== Homo sapiens MTMR4, Phosphatidylinositol-3,5-bisphosphate 3-phosphatase MTMR4 ==

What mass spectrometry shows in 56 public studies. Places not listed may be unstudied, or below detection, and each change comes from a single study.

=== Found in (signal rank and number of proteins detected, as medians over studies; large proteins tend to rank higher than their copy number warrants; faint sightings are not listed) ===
- RC-K8 cells — no. 2600 of 7800 (1 study)
- COR-L24 cells — no. 3000 of 8500 (1 study)
- Ewing sarcoma cells — no. 2800 of 7300 (1 study)
- HL-60 cells — no. 2000 of 3800 (1 study)
- MOLM-13 cells — no. 2600 of 3800 (1 study)
- cerebral cortex — no. 3300 of 5500 (1 study)
- K562 cells — no. 3700 of 6100 (2 studies, 2500 to 4800)
- D283 Med cells — no. 4600 of 9600 (1 study)
- MAST109 cells — no. 4500 of 8700 (1 study)
- OCI-Ly1 cells — no. 4300 of 7900 (1 study)
- Huh7 cells — no. 5300 of 11000 (1 study)
- HEK293T cells — no. 4500 of 7400 (2 studies, 4400 to 4500)
- BT-549 cells — no. 4600 of 7500 (1 study)
- MCF7 cells — no. 4800 of 8000 (4 studies, 4300 to 5600)
- mesenchymal stem cells — no. 4500 of 6800 (1 study)
- Mast97 cells — no. 5100 of 8700 (1 study)
- Flp-In 293 cells — no. 4900 of 7700 (1 study)
- PC-3 cells — no. 5400 of 9000 (1 study)
- HCT116 cells — no. 6100 of 11000 (1 study)
- MDA-MB-468 cells — no. 6100 of 11000 (1 study)
- lymphoma cell lines — no. 5700 of 9100 (1 study)
- iPSC-derived dopaminergic neurons — no. 5600 of 8800 (1 study)
- Jurkat cells — no. 5400 of 7700 (1 study)
- iPSC-derived macrophages — no. 5800 of 9100 (1 study)
- SH-SY5Y cells — no. 5900 of 9400 (3 studies, 4900 to 6400)
- HEK293 cells — no. 5800 of 8900 (3 studies, 5400 to 6600)
- NCI-H660 cells — no. 6100 of 9500 (1 study)
- LNCaP cells — no. 6000 of 8800 (1 study)
- 1321N1 cells — no. 6700 of 11000 (1 study)

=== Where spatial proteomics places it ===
- centrosome — HEK293 cells
- cytosol, including cytoskeleton — NCI-H322 cells
- endoplasmic reticulum-Golgi intermediate compartment (UniProt gives early endosome membrane and recycling endosome membrane) — HEK293 cells

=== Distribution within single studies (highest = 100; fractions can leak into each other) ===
- LCC2 cells 100, MCF7 cells 85, BT-549 cells 80, HCC1187 cells 67, down to HCC70 cells 55
- MCF7 cells 100, CAL-51 cells 74, T47D cells 64, MDA-MB-157 cells 62, down to SUM149PT cells 45
- COR-L24 cells 100, TT cells 2

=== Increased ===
- EBV infection (2 days) vs uninfected [primary B cells isolated from human peripheral blood and cultured]: 3-fold (n=3)
- EBV infection (4 days) vs uninfected [primary B cells isolated from human peripheral blood and cultured]: 2.2-fold (n=3)
- EBV infection (7 days) vs uninfected [primary B cells isolated from human peripheral blood and cultured]: 1.7-fold (n=3)
- EBV infection (14 days) vs uninfected [primary B cells isolated from human peripheral blood and cultured]: 2-fold (n=3)
- EBV infection (28 days) vs uninfected [primary B cells isolated from human peripheral blood and cultured]: 2.3-fold (n=3)
- Torin plus ATR inhibitor vs Torin alone [cultured human cells (FamC set)]: 2.1-fold (n=4)
- orthochromatic stage vs polychromatophilic stage [FACS-sorted erythroid cells from in vitro differentiation of human CD34+ hematopoietic stem and progenitor cells]: 2.4-fold (n=4)
- day 1 vs day 0 of neuronal differentiation [H9 human embryonic stem cells differentiating into induced neurons by NGN2 induction]: 1.7-fold (n=2)
- day 2 vs day 0 of neuronal differentiation [H9 human embryonic stem cells differentiating into induced neurons by NGN2 induction]: 1.6-fold (n=2)
- day 6 vs day 0 of neuronal differentiation [H9 human embryonic stem cells differentiating into induced neurons by NGN2 induction]: 1.4-fold (n=2)
- day 8 vs day 0 of neuronal differentiation [H9 human embryonic stem cells differentiating into induced neurons by NGN2 induction]: 1.7-fold (n=2); this study has 2 more such comparisons
- ATP6V1E1 knockdown vs non-targeting control [lysosomes isolated by Lyso-IP from human K562 CRISPRi cells (total lysosomal extract)]: 9.3-fold (n=3)
- EZH2 inhibitor vs DMSO [human OCI-Ly18 diffuse large B cell lymphoma cells]: 1.5-fold (n=4)
- DOT1L inhibitor plus EZH2 inhibitor vs DMSO [human OCI-Ly18 diffuse large B cell lymphoma cells]: 1.7-fold (n=4)

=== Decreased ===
- covalent PIN1 inhibitor CL41 vs DMSO [cultured human cells]: 1.6-fold (n=2)
- covalent PIN1 inhibitor CL71 vs DMSO [cultured human cells]: 1.6-fold (n=2)
- covalent PIN1 inhibitor CL74 vs DMSO [cultured human cells]: 1.4-fold (n=2)
- COX6B1 knockout vs wild type [human HEK293 cells]: quantified only in Wild type (n=3)
- ATP5F1B knockout vs wild type [human HEK293 cells]: 1.8-fold (n=3)
- hypoxia (1% O2, 1 week) vs normoxia (21% O2) [human HEK293 wild-type cells]: quantified only in Normoxia (n=3)
- doxycycline-induced SPG7 E409Q vs uninduced (DMSO) [human HEK cells with inducible His-tagged SPG7]: 2.9-fold (n=5)
- cysteine-free medium vs complete medium (24 h) [human HEK293T cells]: 2.4-fold (n=4)
- acetaminophen vs DMSO vehicle [human HepG2 hepatoma cells]: 2-fold (n=3)
- diclofenac vs DMSO vehicle [human HepG2 hepatoma cells]: 4.5-fold (n=3)
- PHD2 and GSTP1 double knockout vs control [human HT29 colorectal cancer cells]: 1.6-fold (n=3)
- compound T (48 h) vs DMSO [human LNCaP cells]: 5.3-fold (n=3)
- STARD7 shRNA knockdown vs control shRNA [human MCF7 breast cancer cells]: 1.6-fold (n=3)
- tamoxifen-resistant (TAMR) vs parental, both serum-starved and unstimulated [human MCF7 breast cancer cells]: 2.6-fold (n=3)
- compound T (48 h) vs DMSO [human PC3 cells]: 1.8-fold (n=3)
- hypoxia vs normoxia, both at pH 7.4 [human SW1222 colorectal cancer cells]: 2.2-fold (n=3)
- hypoxia vs normoxia, both at pH 6.4 [human SW1222 colorectal cancer cells]: 2.3-fold (n=3)
- acidic pH 6.4 vs pH 7.4, both in hypoxia [human SW1222 colorectal cancer cells]: 2.1-fold (n=3)

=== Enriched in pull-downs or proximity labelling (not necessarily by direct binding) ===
- RAF1 catalytic domain-TurboID vs GFP-TurboID, both in full medium [streptavidin pull-downs of biotinylated proteins from human cells with doxycycline-inducible TurboID fusions]: 5.3-fold (n=3)
- RAF1 catalytic domain-TurboID vs GFP-TurboID, both serum starved for 20 h [streptavidin pull-downs of biotinylated proteins from human cells with doxycycline-inducible TurboID fusions]: 5.1-fold (n=3)
- RAF1 catalytic domain-TurboID vs GFP-TurboID, both amino acid starved for 30 min [streptavidin pull-downs of biotinylated proteins from human cells with doxycycline-inducible TurboID fusions]: 7.4-fold (n=3)
- GFP-FIP200 pull-down vs GFP alone, complete medium [GFP-Trap pull-downs from doxycycline-induced human Flp-In T-REx 293 cells]: 15-fold (n=3)
- GFP-FIP200 pull-down vs GFP alone, EBSS starvation for 2 h [GFP-Trap pull-downs from doxycycline-induced human Flp-In T-REx 293 cells]: 14-fold (n=3)
- wild-type GCase pull-down vs empty vector control [anti-FLAG pull-downs from human Flp-In T-REx HEK293 cells inducibly expressing V5-FLAG-tagged GCase or empty vector]: 6.8-fold (n=2)
- E326K GCase pull-down vs empty vector control [anti-FLAG pull-downs from human Flp-In T-REx HEK293 cells inducibly expressing V5-FLAG-tagged GCase or empty vector]: 5.8-fold (n=2)
- PSMC2-BirA* pull-down vs BirA* alone [streptavidin pull-downs from human HEK293T (Flp-In T-REx 293) cells with tetracycline-induced expression of the biotin ligase BirA*, grown with biotin]: 4.4-fold (n=4)
- APEX2-LC3B pull-down vs APEX2 alone [streptavidin pull-downs from VPS37A knockout human U-2 OS cells expressing FLAG-APEX2, starved for 90 min]: 6.2-fold (n=3)
- APEX2-ULK1-K46I vs APEX2 alone, both tethered to mitochondria [APEX2 proximity-labelling streptavidin pull-downs from human U2OS Flp-In T-REx cells expressing mitochondria-anchored FRB-FIS1]: 3.9-fold (n=3)

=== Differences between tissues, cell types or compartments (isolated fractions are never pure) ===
- late vs early endosomes, infected without amphotericin B [Homo sapiens A549 cells]: 1.9-fold higher (n=3)

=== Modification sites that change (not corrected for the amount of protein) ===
- S601 phosphorylation (Q9NYA4): 30 min anti-IgM stimulation vs unstimulated, both with DMSO solvent [human BL-2 Burkitt lymphoma cells]: 1.8-fold higher (n=2)
- S629 phosphorylation (Q9NYA4): USP7 inhibitor (2 h) vs untreated [human retinal pigment epithelial cells]: 1.9-fold lower (n=3)
- S629 phosphorylation (Q9NYA4): USP7 inhibitor (4 h) vs untreated [human retinal pigment epithelial cells]: 2.2-fold lower (n=2)
- S629 phosphorylation (Q9NYA4): okadaic acid vs untreated [human retinal pigment epithelial cells]: 1.4-fold lower (n=3)
- S8 phosphorylation (Q9NYA4): 10% serum (10 min) vs untreated [human BT-474 cells]: 2.4-fold higher (n=4)
- S8 phosphorylation (Q9NYA4): okadaic acid vs untreated [human retinal pigment epithelial cells]: 1.4-fold higher (n=3)
- S8 phosphorylation (Q9NYA4): DYRK1A(WT)-SFB overexpression vs parental [human RPE-1 retinal pigment epithelial cells]: 1.8-fold higher (n=4)
- S8 phosphorylation (Q9NYA4): kinase-dead DYRK1A(K188R)-SFB vs wild-type DYRK1A-SFB overexpression [human RPE-1 retinal pigment epithelial cells]: 1.9-fold lower (n=4)
- S961 phosphorylation (Q9NYA4): 10% serum (10 min) vs untreated [human DLD-1 cells]: 82-fold higher (n=4)